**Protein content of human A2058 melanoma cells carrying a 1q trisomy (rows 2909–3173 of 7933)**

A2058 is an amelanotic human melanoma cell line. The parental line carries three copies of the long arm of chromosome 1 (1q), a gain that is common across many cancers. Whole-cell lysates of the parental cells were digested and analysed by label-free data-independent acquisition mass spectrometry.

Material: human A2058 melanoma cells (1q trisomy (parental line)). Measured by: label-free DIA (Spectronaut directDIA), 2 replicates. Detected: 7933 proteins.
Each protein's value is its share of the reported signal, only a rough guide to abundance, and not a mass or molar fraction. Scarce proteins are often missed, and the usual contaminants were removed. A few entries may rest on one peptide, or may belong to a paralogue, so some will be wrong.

UBXN7, UBX domain-containing protein 7 [O94888] | 54 ppm
LTV1, Protein LTV1 homolog [Q96GA3] | 54 ppm
PHC2, Polyhomeotic-like protein 2 [Q8IXK0] | 54 ppm
RIOX1, Ribosomal oxygenase 1 [Q9H6W3] | 54 ppm
TXLNG, Gamma-taxilin [Q9NUQ3] | 54 ppm
ARMT1, Damage-control phosphatase ARMT1 [Q9H993] | 54 ppm
MRPL28, Large ribosomal subunit protein bL28m [Q13084] | 54 ppm
HSPA13, Heat shock 70 kDa protein 13 [P48723] | 54 ppm
SSR3, Translocon-associated protein subunit gamma [Q9UNL2] | 54 ppm
DPP7, Dipeptidyl peptidase 2 [Q9UHL4] | 53 ppm
RETSAT, All-trans-retinol 13,14-reductase [Q6NUM9] | 53 ppm
PLK1, Serine/threonine-protein kinase PLK1 [P53350] | 53 ppm
HTRA1, Serine protease HTRA1 [Q92743] | 53 ppm
STIM1, Stromal interaction molecule 1 [Q13586] | 53 ppm
VPS16, Vacuolar protein sorting-associated protein 16 homolog [Q9H269] | 53 ppm
FYTTD1, UAP56-interacting factor [Q96QD9] | 53 ppm
DST, Dystonin [Q03001] | 53 ppm
DBR1, Lariat debranching enzyme [Q9UK59] | 53 ppm
LAS1L, Ribosomal biogenesis protein LAS1L [Q9Y4W2] | 53 ppm
USP33, Ubiquitin carboxyl-terminal hydrolase 33 [Q8TEY7] | 53 ppm
TMEM214, Transmembrane protein 214 [Q6NUQ4] | 53 ppm
RPL22L1, Ribosomal protein eL22-like [Q6P5R6] | 53 ppm
PSME3IP1, PSME3-interacting protein [Q9GZU8] | 53 ppm
UNG, Uracil-DNA glycosylase [P13051] | 53 ppm
PPFIBP1, Liprin-beta-1 [Q86W92] | 53 ppm
LPCAT1, Lysophosphatidylcholine acyltransferase 1 [Q8NF37] | 53 ppm
COA7, Cytochrome c oxidase assembly factor 7 [Q96BR5] | 53 ppm
HDHD2, Haloacid dehalogenase-like hydrolase domain-containing protein 2 [Q9H0R4] | 53 ppm
GPKOW, G-patch domain and KOW motifs-containing protein [Q92917] | 53 ppm
PRPS1, Ribose-phosphate pyrophosphokinase 1 [P60891] | 53 ppm
LITAF, Lipopolysaccharide-induced tumor necrosis factor-alpha factor [Q99732] | 53 ppm
NOL3, Nucleolar protein 3 [O60936] | 53 ppm
MZT2B, Mitotic-spindle organizing protein 2B [Q6NZ67] | 53 ppm
MCAT, Malonyl-CoA-acyl carrier protein transacylase, mitochondrial [Q8IVS2] | 53 ppm
DCAF13, DDB1- and CUL4-associated factor 13 [Q9NV06] | 53 ppm
IGBP1, Immunoglobulin-binding protein 1 [P78318] | 53 ppm
MMUT, Methylmalonyl-CoA mutase, mitochondrial [P22033] | 53 ppm
TONSL, Tonsoku-like protein [Q96HA7] | 53 ppm
MIEN1, Migration and invasion enhancer 1 [Q9BRT3] | 53 ppm
ROCK2, Rho-associated protein kinase 2 [O75116] | 53 ppm
UQCC2, Ubiquinol-cytochrome c reductase complex assembly factor 2 [Q9BRT2] | 53 ppm
CD109, CD109 antigen [Q6YHK3] | 53 ppm
THBS1, Thrombospondin-1 [P07996] | 53 ppm
PIP4P2, Type 2 phosphatidylinositol 4,5-bisphosphate 4-phosphatase [Q8N4L2] | 53 ppm
GTF3C1, General transcription factor 3C polypeptide 1 [Q12789] | 53 ppm
MED1, Mediator of RNA polymerase II transcription subunit 1 [Q15648] | 53 ppm
PRKAA1, 5'-AMP-activated protein kinase catalytic subunit alpha-1 [Q13131] | 52 ppm
XPNPEP3, Xaa-Pro aminopeptidase 3 [Q9NQH7] | 52 ppm
CTSA, Lysosomal protective protein [P10619] | 52 ppm
MVD, Diphosphomevalonate decarboxylase [P53602] | 52 ppm
RB1, Retinoblastoma-associated protein [P06400] | 52 ppm
TUT7, Terminal uridylyltransferase 7 [Q5VYS8] | 52 ppm
DNTTIP2, Deoxynucleotidyltransferase terminal-interacting protein 2 [Q5QJE6] | 52 ppm
NEMF, Ribosome quality control complex subunit NEMF [O60524] | 52 ppm
EPS8, Epidermal growth factor receptor kinase substrate 8 [Q12929] | 52 ppm
MON2, Protein MON2 homolog [Q7Z3U7] | 52 ppm
PPP1R21, Protein phosphatase 1 regulatory subunit 21 [Q6ZMI0] | 52 ppm
POSTN, Periostin [Q15063] | 52 ppm
ASCC2, Activating signal cointegrator 1 complex subunit 2 [Q9H1I8] | 52 ppm
MIX23, Protein MIX23 [Q4VC31] | 52 ppm
P4HA2, Prolyl 4-hydroxylase subunit alpha-2 [O15460] | 52 ppm
RNF20, E3 ubiquitin-protein ligase BRE1A [Q5VTR2] | 52 ppm
KPNA1, Importin subunit alpha-5 [P52294] | 52 ppm
CTDSPL2, CTD small phosphatase-like protein 2 [Q05D32] | 52 ppm
LYRM2, LYR motif-containing protein 2 [Q9NU23] | 52 ppm
QTRT1, Queuine tRNA-ribosyltransferase catalytic subunit 1 [Q9BXR0] | 52 ppm
ERAL1, GTPase Era, mitochondrial [O75616] | 52 ppm
DOP1B, Protein DOP1B [Q9Y3R5] | 52 ppm
NSUN4, 5-cytosine rRNA methyltransferase NSUN4 [Q96CB9] | 52 ppm
SEC62, Translocation protein SEC62 [Q99442] | 52 ppm
RIMOC1, RAB7A-interacting MON1-CCZ1 complex subunit 1 [A6NDU8] | 52 ppm
TMEM263, Transmembrane protein 263 [Q8WUH6] | 52 ppm
HIP1R, Huntingtin-interacting protein 1-related protein [O75146] | 52 ppm
OGFOD1, Prolyl 3-hydroxylase OGFOD1 [Q8N543] | 52 ppm
ARRB1, Beta-arrestin-1 [P49407] | 52 ppm
ACO1, Cytoplasmic aconitate hydratase [P21399] | 52 ppm
TKFC, Triokinase/FMN cyclase [Q3LXA3] | 52 ppm
PSMG2, Proteasome assembly chaperone 2 [Q969U7] | 52 ppm
OTUD6B, Deubiquitinase OTUD6B [Q8N6M0] | 52 ppm
VTI1B, Vesicle transport through interaction with t-SNAREs homolog 1B [Q9UEU0] | 52 ppm
SYMPK, Symplekin [Q92797] | 52 ppm
CCDC25, Coiled-coil domain-containing protein 25 [Q86WR0] | 52 ppm
HIGD1A, HIG1 domain family member 1A, mitochondrial [Q9Y241] | 51 ppm
STAU2, Double-stranded RNA-binding protein Staufen homolog 2 [Q9NUL3] | 51 ppm
SDC1, Syndecan-1 [P18827] | 51 ppm
ABR, Active breakpoint cluster region-related protein [Q12979] | 51 ppm
CELF1, CUGBP Elav-like family member 1 [Q92879] | 51 ppm
XAB2, Pre-mRNA-splicing factor SYF1 [Q9HCS7] | 51 ppm
SNX9, Sorting nexin-9 [Q9Y5X1] | 51 ppm
CWC15, Spliceosome-associated protein CWC15 homolog [Q9P013] | 51 ppm
XPO4, Exportin-4 [Q9C0E2] | 51 ppm
HSBP1, Heat shock factor-binding protein 1 [O75506] | 51 ppm
MPG, DNA-3-methyladenine glycosylase [P29372] | 51 ppm
SPPL2A, Signal peptide peptidase-like 2A [Q8TCT8] | 51 ppm
ALAD, Delta-aminolevulinic acid dehydratase [P13716] | 51 ppm
SPATS2, Spermatogenesis-associated serine-rich protein 2 [Q86XZ4] | 51 ppm
FNTB, Protein farnesyltransferase subunit beta [P49356] | 51 ppm
CREM, cAMP-responsive element modulator [Q03060] | 51 ppm
STXBP3, Syntaxin-binding protein 3 [O00186] | 51 ppm
GDAP1, Ganglioside-induced differentiation-associated protein 1 [Q8TB36] | 51 ppm
WDFY1, WD repeat and FYVE domain-containing protein 1 [Q8IWB7] | 51 ppm
CNIH4, Protein cornichon homolog 4 [Q9P003] | 51 ppm
HMGB3, High mobility group protein B3 [O15347] | 51 ppm
IDH3G, Isocitrate dehydrogenase [NAD] subunit gamma, mitochondrial [P51553] | 51 ppm
LIG3, DNA ligase 3 [P49916] | 51 ppm
GTPBP1, GTP-binding protein 1 [O00178] | 51 ppm
HSDL1, Inactive hydroxysteroid dehydrogenase-like protein 1 [Q3SXM5] | 51 ppm
ATE1, Arginyl-tRNA--protein transferase 1 [O95260] | 51 ppm
THUMPD3, tRNA (guanine(6)-N(2))-methyltransferase THUMP3 [Q9BV44] | 51 ppm
SOAT1, Sterol O-acyltransferase 1 [P35610] | 50 ppm
RP2, Protein XRP2 [O75695] | 50 ppm
NAGLU, Alpha-N-acetylglucosaminidase [P54802] | 50 ppm
RBM28, RNA-binding protein 28 [Q9NW13] | 50 ppm
NECAP2, Adaptin ear-binding coat-associated protein 2 [Q9NVZ3] | 50 ppm
YY1, Transcriptional repressor protein YY1 [P25490] | 50 ppm
RTF1, RNA polymerase-associated protein RTF1 homolog [Q92541] | 50 ppm
CASP8, Caspase-8 [Q14790] | 50 ppm
ADGB, Androglobin [Q8N7X0] | 50 ppm
CZIB, CXXC motif containing zinc binding protein [Q9NWV4] | 50 ppm
RAB25, Ras-related protein Rab-25 [P57735] | 50 ppm
EPS15L1, Epidermal growth factor receptor substrate 15-like 1 [Q9UBC2] | 50 ppm
DDX41, Probable ATP-dependent RNA helicase DDX41 [Q9UJV9] | 50 ppm
TRIM33, E3 ubiquitin-protein ligase TRIM33 [Q9UPN9] | 50 ppm
MOB2, MOB kinase activator 2 [Q70IA6] | 50 ppm
NUP58, Nucleoporin p58/p45 [Q9BVL2] | 50 ppm
SELENOI, Ethanolaminephosphotransferase 1 [Q9C0D9] | 50 ppm
FAM136A, Protein FAM136A [Q96C01] | 50 ppm
CCDC51, Mitochondrial potassium channel [Q96ER9] | 50 ppm
CAMSAP2, Calmodulin-regulated spectrin-associated protein 2 [Q08AD1] | 50 ppm
VASP, Vasodilator-stimulated phosphoprotein [P50552] | 50 ppm
EFL1, Elongation factor-like GTPase 1 [Q7Z2Z2] | 50 ppm
EDC3, Enhancer of mRNA-decapping protein 3 [Q96F86] | 50 ppm
AAK1, AP2-associated protein kinase 1 [Q2M2I8] | 50 ppm
GIPC3, PDZ domain-containing protein GIPC3 [Q8TF64] | 50 ppm
NCK1, SH2/SH3 adapter protein NCK1 [P16333] | 50 ppm
SLC30A1, Proton-coupled zinc antiporter SLC30A1 [Q9Y6M5] | 50 ppm
RPAP3, RNA polymerase II-associated protein 3 [Q9H6T3] | 50 ppm
BRAT1, Integrator complex assembly factor BRAT1 [Q6PJG6] | 50 ppm
METAP1, Methionine aminopeptidase 1 [P53582] | 50 ppm
RIF1, Telomere-associated protein RIF1 [Q5UIP0] | 50 ppm
PPP2R1B, Serine/threonine-protein phosphatase 2A 65 kDa regulatory subunit A beta isoform [P30154] | 50 ppm
WBP2, WW domain-binding protein 2 [Q969T9] | 50 ppm
ABI2, Abl interactor 2 [Q9NYB9] | 50 ppm
PDLIM1, PDZ and LIM domain protein 1 [O00151] | 49 ppm
TMEM126A, Transmembrane protein 126A [Q9H061] | 49 ppm
NDUFS4, NADH dehydrogenase [ubiquinone] iron-sulfur protein 4, mitochondrial [O43181] | 49 ppm
SCAF4, SR-related and CTD-associated factor 4 [O95104] | 49 ppm
PRKD3, Serine/threonine-protein kinase D3 [O94806] | 49 ppm
S100A16, Protein S100-A16 [Q96FQ6] | 49 ppm
RBM12B, RNA-binding protein 12B [Q8IXT5] | 49 ppm
PTBP3, Polypyrimidine tract-binding protein 3 [O95758] | 49 ppm
TIMM23, Mitochondrial import inner membrane translocase subunit Tim23 [O14925] | 49 ppm
CNOT10, CCR4-NOT transcription complex subunit 10 [Q9H9A5] | 49 ppm
TDRD3, Tudor domain-containing protein 3 [Q9H7E2] | 49 ppm
NOP53, Ribosome biogenesis protein NOP53 [Q9NZM5] | 49 ppm
PPT2, Lysosomal thioesterase PPT2 [Q9UMR5] | 49 ppm
FMC1, Protein FMC1 homolog [Q96HJ9] | 49 ppm
MAP1B, Microtubule-associated protein 1B [P46821] | 49 ppm
ZC3H18, Zinc finger CCCH domain-containing protein 18 [Q86VM9] | 49 ppm
NAA40, N-alpha-acetyltransferase 40 [Q86UY6] | 49 ppm
COG4, Conserved oligomeric Golgi complex subunit 4 [Q9H9E3] | 49 ppm
USP8, Ubiquitin carboxyl-terminal hydrolase 8 [P40818] | 49 ppm
LTN1, E3 ubiquitin-protein ligase listerin [O94822] | 49 ppm
P3H4, Endoplasmic reticulum protein SC65 [Q92791] | 49 ppm
PDXK, Pyridoxal kinase [O00764] | 49 ppm
SFN, 14-3-3 protein sigma [P31947] | 49 ppm
RNF2, E3 ubiquitin-protein ligase RING2 [Q99496] | 49 ppm
UBQLN4, Ubiquilin-4 [Q9NRR5] | 49 ppm
MAN2B1, Lysosomal alpha-mannosidase [O00754] | 49 ppm
NRM, Nurim [Q8IXM6] | 49 ppm
TSG101, Tumor susceptibility gene 101 protein [Q99816] | 49 ppm
STOM, Stomatin [P27105] | 49 ppm
CNOT2, CCR4-NOT transcription complex subunit 2 [Q9NZN8] | 49 ppm
ANKRD28, Serine/threonine-protein phosphatase 6 regulatory ankyrin repeat subunit A [O15084] | 49 ppm
MRPL52, Large ribosomal subunit protein mL52 [Q86TS9] | 49 ppm
USP48, Ubiquitin carboxyl-terminal hydrolase 48 [Q86UV5] | 49 ppm
SEPTIN8, Septin-8 [Q92599] | 49 ppm
CNOT9, CCR4-NOT transcription complex subunit 9 [Q92600] | 49 ppm
LARP7, La-related protein 7 [Q4G0J3] | 49 ppm
LYRM7, Complex III assembly factor LYRM7 [Q5U5X0] | 48 ppm
PRAF2, PRA1 family protein 2 [O60831] | 48 ppm
NT5DC3, 5'-nucleotidase domain-containing protein 3 [Q86UY8] | 48 ppm
LSM14A, Protein LSM14 homolog A [Q8ND56] | 48 ppm
PIH1D1, PIH1 domain-containing protein 1 [Q9NWS0] | 48 ppm
AFTPH, Aftiphilin [Q6ULP2] | 48 ppm
GGA1, ADP-ribosylation factor-binding protein GGA1 [Q9UJY5] | 48 ppm
PSMD10, 26S proteasome non-ATPase regulatory subunit 10 [O75832] | 48 ppm
GCLC, Glutamate--cysteine ligase catalytic subunit [P48506] | 48 ppm
ABHD11, sn-1-specific diacylglycerol lipase ABHD11 [Q8NFV4] | 48 ppm
LEO1, RNA polymerase-associated protein LEO1 [Q8WVC0] | 48 ppm
CARM1, Histone-arginine methyltransferase CARM1 [Q86X55] | 48 ppm
CLCN7, H(+)/Cl(-) exchange transporter 7 [P51798] | 48 ppm
POGZ, Pogo transposable element with ZNF domain [Q7Z3K3] | 48 ppm
COMMD3, COMM domain-containing protein 3 [Q9UBI1] | 48 ppm
MRPL27, Large ribosomal subunit protein bL27m [Q9P0M9] | 48 ppm
AVL9, Late secretory pathway protein AVL9 homolog [Q8NBF6] | 48 ppm
OPA1, Dynamin-like GTPase OPA1, mitochondrial [O60313] | 48 ppm
FAR1, Fatty acyl-CoA reductase 1 [Q8WVX9] | 48 ppm
KIFBP, KIF-binding protein [Q96EK5] | 48 ppm
TOM1L1, TOM1-like protein 1 [O75674] | 48 ppm
PFN3, Profilin-3 [P60673] | 48 ppm
BABAM2, BRISC and BRCA1-A complex member 2 [Q9NXR7] | 48 ppm
BAIAP2, BAR/IMD domain-containing adapter protein 2 [Q9UQB8] | 48 ppm
TRIOBP, TRIO and F-actin-binding protein [Q9H2D6] | 48 ppm
CD2AP, CD2-associated protein [Q9Y5K6] | 48 ppm
FKBP14, Peptidyl-prolyl cis-trans isomerase FKBP14 [Q9NWM8] | 48 ppm
CLN5, Bis(monoacylglycero)phosphate synthase CLN5 [O75503] | 48 ppm
DAP, Death-associated protein 1 [P51397] | 48 ppm
DECR2, Peroxisomal 2,4-dienoyl-CoA reductase [(3E)-enoyl-CoA-producing] [Q9NUI1] | 48 ppm
WDR74, WD repeat-containing protein 74 [Q6RFH5] | 48 ppm
RAF1, RAF proto-oncogene serine/threonine-protein kinase [P04049] | 48 ppm
HIRIP3, HIRA-interacting protein 3 [Q9BW71] | 48 ppm
DYNLL2, Dynein light chain 2, cytoplasmic [Q96FJ2] | 48 ppm
ZNHIT2, Zinc finger HIT domain-containing protein 2 [Q9UHR6] | 48 ppm
ARK2N, Protein ARK2N [Q96B23] | 48 ppm
THBS4, Thrombospondin-4 [P35443] | 48 ppm, detected in 1 of 2
CMC2, COX assembly mitochondrial protein 2 homolog [Q9NRP2] | 48 ppm
ALDH16A1, Aldehyde dehydrogenase family 16 member A1 [Q8IZ83] | 48 ppm
MICALL1, MICAL-like protein 1 [Q8N3F8] | 48 ppm
TGM2, Protein-glutamine gamma-glutamyltransferase 2 [P21980] | 48 ppm
DHX38, Pre-mRNA-splicing factor ATP-dependent RNA helicase PRP16 [Q92620] | 48 ppm
RRAGC, Ras-related GTP-binding protein C [Q9HB90] | 48 ppm
VAC14, Protein VAC14 homolog [Q08AM6] | 48 ppm
KMT2C, Histone-lysine N-methyltransferase 2C [Q8NEZ4] | 48 ppm
DCAF7, DDB1- and CUL4-associated factor 7 [P61962] | 48 ppm
SHC1, SHC-transforming protein 1 [P29353] | 48 ppm
DDAH2, Putative hydrolase DDAH2 [O95865] | 48 ppm
DDI2, Protein DDI1 homolog 2 [Q5TDH0] | 48 ppm
WASHC4, WASH complex subunit 4 [Q2M389] | 48 ppm
GEMIN4, Gem-associated protein 4 [P57678] | 47 ppm
P4HTM, Transmembrane prolyl 4-hydroxylase [Q9NXG6] | 47 ppm
SCAMP4, Secretory carrier-associated membrane protein 4 [Q969E2] | 47 ppm
MRPS15, Small ribosomal subunit protein uS15m [P82914] | 47 ppm
AIF1L, Allograft inflammatory factor 1-like [Q9BQI0] | 47 ppm
TP53BP1, TP53-binding protein 1 [Q12888] | 47 ppm
TMEM14C, Transmembrane protein 14C [Q9P0S9] | 47 ppm
BCL2L15, Bcl-2-like protein 15 [Q5TBC7] | 47 ppm
MRPL3, Large ribosomal subunit protein uL3m [P09001] | 47 ppm
CLPP, ATP-dependent Clp protease proteolytic subunit, mitochondrial [Q16740] | 47 ppm
FADD, FAS-associated death domain protein [Q13158] | 47 ppm
ATRIP, ATR-interacting protein [Q8WXE1] | 47 ppm
TACC1, Transforming acidic coiled-coil-containing protein 1 [O75410] | 47 ppm
CFAP20, Cilia- and flagella-associated protein 20 [Q9Y6A4] | 47 ppm
ARGLU1, Arginine and glutamate-rich protein 1 [Q9NWB6] | 47 ppm
BOD1L1, Biorientation of chromosomes in cell division protein 1-like 1 [Q8NFC6] | 47 ppm
NDUFAF2, NADH dehydrogenase [ubiquinone] 1 alpha subcomplex assembly factor 2 [Q8N183] | 47 ppm
PAAF1, Proteasomal ATPase-associated factor 1 [Q9BRP4] | 47 ppm
PRKACB, cAMP-dependent protein kinase catalytic subunit beta [P22694] | 47 ppm
POGLUT3, Protein O-glucosyltransferase 3 [Q7Z4H8] | 47 ppm
PAWR, PRKC apoptosis WT1 regulator protein [Q96IZ0] | 47 ppm
LAMTOR4, Ragulator complex protein LAMTOR4 [Q0VGL1] | 47 ppm
MYO1E, Unconventional myosin-Ie [Q12965] | 47 ppm
SLC5A6, Sodium-dependent multivitamin transporter [Q9Y289] | 47 ppm
ATP13A1, Endoplasmic reticulum transmembrane helix translocase [Q9HD20] | 47 ppm
DIDO1, Death-inducer obliterator 1 [Q9BTC0] | 47 ppm
IPO11, Importin-11 [Q9UI26] | 47 ppm
MRPL40, Large ribosomal subunit protein mL40 [Q9NQ50] | 47 ppm
RAP2A, Ras-related protein Rap-2a [P10114] | 47 ppm
PPP4R1, Serine/threonine-protein phosphatase 4 regulatory subunit 1 [Q8TF05] | 47 ppm
MAD1L1, Mitotic spindle assembly checkpoint protein MAD1 [Q9Y6D9] | 47 ppm
MPC2, Mitochondrial pyruvate carrier 2 [O95563] | 47 ppm
MTHFS, 5-formyltetrahydrofolate cyclo-ligase [P49914] | 47 ppm
PDP1, [Pyruvate dehydrogenase [acetyl-transferring]]-phosphatase 1, mitochondrial [Q9P0J1] | 47 ppm
PXN, Paxillin [P49023] | 47 ppm
DNAJC11, DnaJ homolog subfamily C member 11 [Q9NVH1] | 47 ppm